BHLHE22, Class E basic helix-loop-helix protein 22 in Homo sapiens

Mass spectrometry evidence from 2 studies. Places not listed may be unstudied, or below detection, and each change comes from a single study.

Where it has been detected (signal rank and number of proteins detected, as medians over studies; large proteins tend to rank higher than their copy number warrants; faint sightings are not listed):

• medulloblastoma  rank 5600 of 8200 (1 study)
• medulloblastoma tumor  rank 5600 of 8300 (1 study)

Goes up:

• day 120 vs day 40 in hSYN1::dTomato+ neurons — hSYN1::dTomato-positive cells FACS-sorted from telencephalic organoids grown from human H9 dual reporter stem cells — 8.8-fold (n=3)

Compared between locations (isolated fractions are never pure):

• hSYN1::dTomato+ neurons vs SOX2::EGFP+ progenitors at day 90 — Homo sapiens — 2.8-fold higher (n=3)
• hSYN1::dTomato+ neurons vs SOX2::EGFP+ progenitors at day 120 — Homo sapiens — 7.7-fold higher (n=3)